Immunoglobulin heavy constant gamma 4 (IGHG4) in Homo sapiens [P01861]

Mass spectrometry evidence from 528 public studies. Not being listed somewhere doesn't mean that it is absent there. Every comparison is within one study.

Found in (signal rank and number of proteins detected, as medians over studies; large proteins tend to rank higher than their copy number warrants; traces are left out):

- ovary; rank 36 of 3600 (2 studies, 22 to 50)
- gingival crevicular fluid (Homo sapiens with microbial community); rank 36 of 2500 (1 study)
- dermal interstitial fluid; rank 28 of 1300 (1 study)
- surgical drain fluid; rank 35 of 1700 (1 study)
- seminal vesicle; rank 39 of 1800 (1 study)
- anterior lens capsule; rank 74 of 5500 (1 study)
- gingival crevicular fluid; rank 30 of 880 (1 study)
- nasal secretions; rank 42 of 1400 (1 study)
- gingiva; rank 43 of 1400 (1 study)
- anus; rank 64 of 2600 (1 study)
- drain fluid; rank 49 of 1500 (1 study)
- placenta; rank 71 of 2500 (1 study)
- follicular fluid; rank 38 of 590 (2 studies, 30 to 45)
- trigeminal ganglion; rank 74 of 2300 (1 study)
- saliva (microbial community with Homo sapiens); rank 52 of 1100 (1 study)
- synovial fluid; rank 29 of 310 (3 studies, 19 to 54)
- tonsil; rank 100 of 3600 (2 studies, 27 to 170)
- blood plasma (Homo sapiens with Severe acute respiratory syndrome coronavirus 2); rank 29 of 290 (1 study)
- sonicate fluid; rank 78 of 1900 (2 studies, 33 to 120)
- aqueous humor; rank 49 of 700 (7 studies, 20 to 75)
- wound fluid; rank 52 of 750 (1 study)
- aortic valve; rank 120 of 3800 (1 study)
- blood serum; rank 35 of 310 (36 studies, middle half 25 to 52)
- bronchoalveolar lavage fluid (Homo sapiens with Severe acute respiratory syndrome coronavirus 2); rank 55 of 720 (1 study)
- appendix; rank 93 of 2000 (1 study)
- blood plasma; rank 37 of 320 (77 studies, middle half 27 to 53)
- femoral artery; rank 130 of 3600 (1 study)
- oral squamous cell carcinoma tissue; rank 91 of 1700 (1 study)
- amniotic fluid; rank 94 of 1700 (2 studies, 73 to 120)
- lymph node; rank 100 of 2000 (1 study)
- dental plaque (microbial community with Homo sapiens); rank 120 of 2500 (1 study)
- cord blood plasma; rank 30 of 150 (1 study)
- urinary bladder; rank 140 of 3100 (2 studies, 52 to 230)
- carotid artery; rank 120 of 2200 (1 study)
- prostate; rank 130 of 2500 (5 studies, 28 to 580)
- thyroid; rank 120 of 1900 (3 studies, 77 to 140)
- head and neck squamous cell carcinoma tumor; rank 270 of 9200 (1 study)
- vitreous humor; rank 70 of 600 (4 studies, 23 to 130)
- ovarian tumor; rank 250 of 7300 (3 studies, 160 to 2200)
- bronchoalveolar lavage fluid; rank 130 of 1800 (5 studies, 20 to 1100)
- cerebrospinal fluid; rank 81 of 680 (34 studies, middle half 53 to 130)
- breast; rank 150 of 2300 (6 studies, 93 to 820)
- bile; rank 150 of 2000 (2 studies, 140 to 150)
- uterosacral ligament; rank 97 of 870 (1 study)
- tear fluid; rank 160 of 2400 (7 studies, 120 to 390)
- carotid atherosclerotic plaque; rank 190 of 3000 (2 studies, 37 to 340)
- uterine fluid; rank 170 of 2400 (1 study)
- blood; rank 110 of 950 (3 studies, 80 to 2300)
- endometrium; rank 230 of 4000 (1 study)
- liver metastasis; rank 350 of 7000 (1 study)
- skull; rank 280 of 4200 (2 studies, 96 to 460)
- lymph node perfusate; rank 180 of 1500 (1 study)
- lung adenocarcinoma; rank 330 of 4800 (2 studies, 180 to 470)
- thoracic aorta; rank 390 of 6800 (1 study)
- mammary gland; rank 150 of 950 (1 study)
- subcutaneous adipose tissue; rank 300 of 3900 (3 studies, 190 to 1600)
- saliva; rank 140 of 750 (12 studies, middle half 62 to 180)
- skull bone marrow; rank 340 of 4300 (1 study)
- sural nerve; rank 160 of 920 (1 study)
- thrombus; rank 230 of 1800 (2 studies, 150 to 320)
- peritoneum; rank 100 of 320 (1 study)
- right atrium; rank 420 of 5200 (1 study)
- cerebrospinal fluid (Homo sapiens with Streptococcus pneumoniae); rank 75 of 160 (1 study)
- sputum; rank 220 of 1400 (4 studies, 160 to 800)
- sweat; rank 180 of 920 (2 studies, 170 to 190)
- pancreatic tumor; rank 430 of 5100 (4 studies, 220 to 900)
- liver perfusate; rank 79 of 170 (1 study)
- skin; rank 340 of 3200 (10 studies, middle half 110 to 940)
- gastric tumor stroma; rank 240 of 1500 (1 study)
- urine; rank 180 of 900 (13 studies, middle half 81 to 250)
- vertebral bone marrow; rank 170 of 760 (1 study)
- breast milk; rank 140 of 460 (1 study)
- mural thrombus; rank 270 of 1700 (1 study)
- seroma fluid; rank 94 of 210 (1 study)
- dermis; rank 280 of 1800 (2 studies, 90 to 460)
- amnion; rank 310 of 2100 (1 study)
- mitral valve; rank 290 of 1900 (2 studies, 93 to 490)
- lung; rank 380 of 3100 (9 studies, middle half 190 to 720)
- tumor interstitial fluid; rank 260 of 1400 (2 studies, 190 to 340)
- melanoma; rank 560 of 6100 (2 studies, 22 to 1100)
- exhaled breath condensate; rank 120 of 270 (1 study)
- semen; rank 270 of 1300 (2 studies, 130 to 400)
- meninges; rank 400 of 2800 (2 studies, 330 to 480)
- right atrial appendage; rank 500 of 3900 (1 study)
- jejunal mucosa; rank 640 of 6400 (1 study)
- breast tumor; rank 460 of 3200 (3 studies, 140 to 1900)
- visceral adipose tissue; rank 400 of 2400 (2 studies, 300 to 500)
- medulloblastoma; rank 700 of 7200 (1 study)
- left ventricle myocardium; rank 430 of 2700 (3 studies, 410 to 430)
- colon; rank 550 of 4300 (9 studies, middle half 260 to 980)
- adrenal medulla; rank 420 of 2400 (1 study)
- colon submucosa/wall; rank 470 of 3000 (1 study)
- cervix; rank 180 of 460 (1 study)
- ovarian carcinoma; rank 570 of 4400 (1 study)
- exhaled breath condensate (Homo sapiens with Mycobacterium tuberculosis); rank 140 of 240 (1 study)
- oral squamous cell carcinoma; rank 590 of 4600 (1 study)
- skeletal muscle; rank 410 of 2200 (9 studies, middle half 180 to 960)
- vertebra; rank 690 of 5700 (1 study)
- kidney tubulointerstitium; rank 770 of 6800 (1 study)
- right ventricle myocardium; rank 480 of 2600 (1 study)
- olfactory mucosa; rank 560 of 3300 (1 study)
- meningioma; rank 200 of 450 (1 study)
- pelvis; rank 770 of 5400 (1 study)
- myocardium; rank 560 of 2800 (1 study)
- paraganglioma; rank 650 of 3500 (1 study)
- metastatic pancreatic ductal adenocarcinoma tumor; rank 920 of 7000 (1 study)
- medulla oblongata; rank 600 of 2900 (1 study)
- thyroid gland; rank 720 of 4100 (2 studies, 470 to 980)
- tear fluid and conjunctival cells; rank 380 of 1100 (1 study)
- intestine; rank 540 of 2200 (1 study)
- colon mucosa; rank 710 of 3700 (4 studies, 440 to 1400)
- synovial membrane; rank 990 of 7000 (1 study)
- adrenal gland; rank 950 of 6300 (3 studies, 87 to 1400)
- outer annulus fibrosus; rank 470 of 1500 (1 study)
- bile duct; rank 640 of 2800 (2 studies, 50 to 1200)
- glioblastoma; rank 580 of 2300 (3 studies, 360 to 630)
- dental pulp; rank 360 of 870 (1 study)
- nasal mucosa; rank 610 of 2400 (2 studies, 410 to 810)
- vertebra bone marrow; rank 960 of 5400 (1 study)
- lung tumor; rank 950 of 5100 (4 studies, 190 to 2400)
- high-grade glioma; rank 910 of 4600 (1 study)
- feces; rank 330 of 610 (1 study)
- lens; rank 430 of 980 (1 study)
- left atrial appendage; rank 640 of 2200 (1 study)
- vagina (microbial community with Homo sapiens); rank 320 of 520 (1 study)
- craniopharyngioma; rank 850 of 3600 (1 study)
- glomeruli; rank 920 of 3800 (2 studies, 780 to 1100)
- kidney; rank 750 of 2500 (4 studies, 270 to 1700)
- heart; rank 840 of 3100 (4 studies, 190 to 1200)
- pancreatic tumor stroma; rank 660 of 1900 (1 study)
- glomerulus; rank 650 of 1800 (4 studies, 170 to 1200)
- esophagus; rank 1100 of 4600 (4 studies, 430 to 1800)
- muscle-tendon tissue; rank 870 of 3000 (1 study)
- pelvis bone marrow; rank 1200 of 5500 (1 study)
- colorectal tumor; rank 1000 of 4000 (5 studies, 160 to 2900)
- temporal lobe; rank 1000 of 3800 (1 study)
- colorectal adenoma; rank 1200 of 5200 (2 studies, 800 to 1700)
- coronary artery; rank 520 of 880 (1 study)
- heart left ventricle; rank 990 of 3100 (5 studies, 260 to 2000)
- duodenum; rank 690 of 1500 (1 study)
- brainstem; rank 1100 of 4000 (1 study)
- left ventricle; rank 1300 of 5300 (4 studies, 460 to 2200)
- esophageal epithelium; rank 930 of 2500 (1 study)
- occipital cortex; rank 1200 of 3800 (1 study)
- type 2 skeletal muscle fibers; rank 830 of 1900 (1 study)
- frontal cortex; rank 1400 of 5100 (2 studies, 1300 to 1500)
- melanoma tumor; rank 1000 of 2700 (1 study)
- pleura; rank 1400 of 5500 (1 study)
- metastatic tumor; rank 890 of 2100 (1 study)
- liver; rank 1400 of 4700 (16 studies, middle half 810 to 1900)
- bone marrow plasma cells; rank 1200 of 3900 (1 study)
- fibroblastic foci; rank 1000 of 2700 (1 study)
- ascending colon; rank 960 of 2300 (1 study)
- substantia nigra; rank 1500 of 5000 (2 studies, 1400 to 1500)
- soleus muscle; rank 1400 of 4700 (2 studies, 500 to 2400)
- type 1 skeletal muscle fibers; rank 920 of 1900 (1 study)
- distal colon; rank 840 of 1600 (1 study)
- adipose tissue mast cells; rank 1200 of 3000 (1 study)
- NP/inner annulus fibrosus; rank 680 of 990 (1 study)
- tumor; rank 1700 of 6200 (1 study)
- gastric tumor tissue; rank 860 of 1500 (1 study)
- interventricular septum; rank 1700 of 5400 (1 study)
- proximal colon; rank 910 of 1600 (1 study)
- skin mast cells; rank 1300 of 2900 (1 study)
- pancreatic neuroendocrine neoplasm; rank 2000 of 7000 (1 study)
- infrarenal aorta; rank 1200 of 2300 (1 study)
- gastric tumor tissue immune cells; rank 1100 of 1600 (1 study)
- epithelium overlying fibroblastic foci; rank 1300 of 2500 (1 study)
- skeletal muscle fibers; rank 1200 of 1800 (2 studies, 830 to 1500)
- exocrine pancreas parenchyma; rank 1300 of 2500 (1 study)
- pancreatic stroma; rank 1200 of 2000 (1 study)
- hippocampus; rank 1800 of 4100 (1 study)
- kidney cortex; rank 1700 of 3100 (3 studies, 330 to 3700)
- white matter; rank 1900 of 3600 (1 study)
- pancreas; rank 1600 of 2600 (5 studies, 90 to 2700)
- cerebellum; rank 1900 of 3700 (3 studies, 750 to 2500)
- rectal cancer; rank 2000 of 4000 (1 study)
- platelets; rank 1900 of 3500 (4 studies, 720 to 2400)
- naive T cells; rank 2400 of 5400 (1 study)
- brain; rank 2300 of 5100 (3 studies, 880 to 3100)
- spleen; rank 1900 of 3200 (1 study)
- blood neutrophils; rank 2000 of 3600 (2 studies, 1400 to 2600)
- colon goblet cells; rank 2800 of 6800 (1 study)
- cerebral cortex; rank 2600 of 5600 (3 studies, 2500 to 3900)
- iris; rank 1900 of 2800 (1 study)
- dorsolateral prefrontal cortex; rank 1900 of 2800 (1 study)
- premotor cortex; rank 2300 of 3700 (1 study)
- CD34+ bone marrow cells; rank 2400 of 4100 (1 study)
- retina; rank 2500 of 4100 (2 studies, 1100 to 4000)
- kidney tubules; rank 3200 of 5000 (1 study)
- prefrontal cortex; rank 5500 of 8500 (1 study)

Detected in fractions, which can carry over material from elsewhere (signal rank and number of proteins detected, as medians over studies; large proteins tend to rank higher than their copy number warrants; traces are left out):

- cerebrospinal fluid, bead-enriched fraction; rank 10 of 880 (1 study)
- bone marrow, extracellular vesicles; rank 15 of 950 (1 study)
- placenta, culture medium; rank 22 of 490 (1 study)
- blood serum, extracellular vesicles (Homo sapiens with Mycobacterium tuberculosis); rank 22 of 390 (1 study)
- ascites, soluble fraction; rank 22 of 380 (1 study)
- plasma cells, cell surface; rank 73 of 3500 (1 study)
- cerebrospinal fluid, extracellular vesicles; rank 33 of 680 (2 studies, 13 to 53)
- leukocyte- and platelet-rich fibrin, culture medium; rank 54 of 900 (1 study)
- blood serum, pH 3 aqueous phase fraction; rank 21 of 130 (1 study)
- urine, extracellular vesicles; rank 88 of 1700 (6 studies, 56 to 260)
- blood plasma, perchloric acid-soluble fraction; rank 62 of 660 (1 study)
- kidney machine perfusate, depleted of abundant proteins; rank 60 of 600 (1 study)
- liver, RIPA-soluble fraction; rank 130 of 2200 (1 study)
- blood plasma, extracellular vesicles (Homo sapiens with Leishmania infantum); rank 47 of 300 (1 study)
- blood plasma, extracellular vesicles; rank 78 of 820 (14 studies, middle half 30 to 180)
- aorta, anion exchange late peak; rank 95 of 1200 (1 study)
- ascites, extracellular vesicles; rank 120 of 1600 (2 studies, 87 to 140)
- platelets, secretome; rank 130 of 1900 (1 study)
- blood serum, extracellular vesicles; rank 76 of 580 (2 studies, 35 to 120)
- saliva, extracellular vesicles; rank 100 of 900 (2 studies, 55 to 140)
- aorta, whole extract; rank 120 of 1200 (1 study)
- blood serum, pH 7 aqueous phase fraction; rank 44 of 170 (1 study)
- hemodialysis filter membrane eluate, eluate; rank 110 of 1000 (1 study)
- liver, RIPA-insoluble fraction; rank 160 of 1600 (1 study)
- blood serum, depleted of abundant proteins; rank 91 of 430 (10 studies, middle half 60 to 130)
- aorta, anion exchange early peak; rank 150 of 1200 (1 study)
- blood plasma, depleted of abundant proteins; rank 130 of 810 (12 studies, middle half 99 to 170)
- pericardial fluid, depleted of abundant proteins; rank 91 of 380 (1 study)
- dermis, salt-extractable matrix; rank 130 of 640 (1 study)
- atherosclerotic plaque, culture medium; rank 120 of 470 (1 study)
- aorta, heparin cation exchange peak; rank 250 of 1900 (1 study)
- amniotic fluid, extracellular vesicles; rank 340 of 3400 (3 studies, 110 to 390)
- palmar fascia, decellularized extracellular matrix; rank 120 of 430 (1 study)
- bronchoalveolar lavage fluid, depleted of abundant proteins; rank 340 of 1700 (1 study)
- fibroblasts, culture medium; rank 320 of 1300 (1 study)
- skin, cellular extract; rank 350 of 1500 (1 study)
- brain, extracellular vesicles; rank 620 of 2400 (2 studies, 320 to 910)
- metastatic melanoma tissue, extracellular vesicles; rank 1700 of 6000 (1 study)
- spinal cord, synaptoneurosomes; rank 1600 of 5500 (1 study)

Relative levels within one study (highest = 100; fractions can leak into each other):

- white adipose tissue 100, stromal vascular fraction 38
- fractions of blood plasma: extracellular vesicles 100, whole 64, depleted of abundant proteins 9
- dermal interstitial fluid 100, blood plasma 50, red blood cells 1
- fractions of aorta: heparin cation exchange peak 100, whole extract 53, anion exchange late peak 39

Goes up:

- rare dermatological genetic disease patients vs control patients — blood plasma from adult human patients with a rare dermatological genetic disease vs blood plasma from adult human control patients — 5.4x (n=5)
- atheromatous plaque vs healthy artery — human carotid artery tissue — quantified only in Atheroma (n=5)
- acinar cell carcinoma vs normal — formalin-fixed paraffin-embedded pancreas tissue from people — 3.2x (n=9)
- pancreatic ductal adenocarcinoma vs normal — formalin-fixed paraffin-embedded pancreas tissue from people — 3.1x (n=9)
- CKD stage 3 vs healthy controls — urine of adult people — 5.7x (n=6)
- CKD stage 5 vs healthy controls — urine of adult people — 6.7x (n=6)
- reconditioning with whole blood vs decellularized — tissue-engineered human veins — 6.3x (n=15)

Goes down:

- 7 days storage vs immediate processing, citrate tube — large extracellular vesicles isolated from blood plasma of healthy adults — 260x (n=3)
- triple-negative breast tumor vs matched adjacent non-tumor tissue — surgically resected breast tissue from patients with triple-negative breast cancer — 4.8x (n=9)
- colorectal adenocarcinoma vs matched benign colonic mucosa — colorectal adenocarcinoma tissue of colorectal cancer patients vs colonic mucosa of colorectal cancer patients — 1.6x (n=15)
- hepatocellular carcinoma tumor vs adjacent non-tumorous liver — immune cell-depleted cell pellets (tumor, hepatocyte and stromal cells) from liver tissue of patients with hepatocellular carcinoma — 1.5x (n=29)
- formalin-fixed paraffin-embedded vs fresh frozen preservation — WHO grade I meningioma tumour tissue from patients — 2.4x (n=8)
- postoperative leakage vs no leakage, day 3 after surgery — postoperative abdominal drain fluid from patients after pancreatic surgery — 2.2x (n=14)

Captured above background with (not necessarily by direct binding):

- streptolysin O pull-down vs GFP pull-down — pooled human plasma affinity-enriched on Strep-Tactin resin with a tagged bait — 16x (n=3, technical repeats)
- streptolysin O pull-down vs C5a peptidase pull-down — pooled human plasma affinity-enriched on Strep-Tactin resin with a tagged bait — 4x (n=3, technical repeats)
- streptolysin O pull-down vs GFP pull-down, 10% plasma — pooled human plasma affinity-enriched on Strep-Tactin resin with a tagged bait — quantified only in SLO 10% (n=3, technical repeats)
- streptolysin O pull-down vs C5a peptidase pull-down, 50% plasma — pooled human plasma affinity-enriched on Strep-Tactin resin with a tagged bait — 4.3x (n=3, technical repeats); this study has 2 more such comparisons
- streptolysin O pull-down vs GFP alone, undiluted plasma — Strep-Tactin pull-downs from pooled human blood plasma — 16x (n=3, technical repeats)
- C5a peptidase pull-down vs GFP alone, undiluted plasma — Strep-Tactin pull-downs from pooled human blood plasma — 2.8x (n=3, technical repeats)
- streptolysin O pull-down vs GFP alone, plasma diluted to 50% — Strep-Tactin pull-downs from pooled human blood plasma — 11x (n=3, technical repeats)
- C5a peptidase pull-down vs GFP alone, plasma diluted to 50% — Strep-Tactin pull-downs from pooled human blood plasma — 2.6x (n=3, technical repeats)

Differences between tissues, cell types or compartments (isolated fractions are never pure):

- anion exchange late peak vs early peak — guanidine-HCl extracts of thoracic aortic aneurysm tissue from patients — 1.6x higher (n=3)
- EV-rich SEC fraction vs bulk protein SEC fraction — Homo sapiens ascites — 18x lower (n=12)
- density fraction 8 vs fraction 1 — extracellular vesicles isolated by density gradient from postmortem brain tissue of individuals with Alzheimer's disease — 4x lower (n=5)
- stroma vs tumor epithelium — Homo sapiens — 5.5x higher (n=15)
- red blood cells vs dermal interstitial fluid — Homo sapiens — 210x lower (n=5)
- whole adipose tissue vs stromal vascular fraction — Homo sapiens — 2.8x higher (n=7)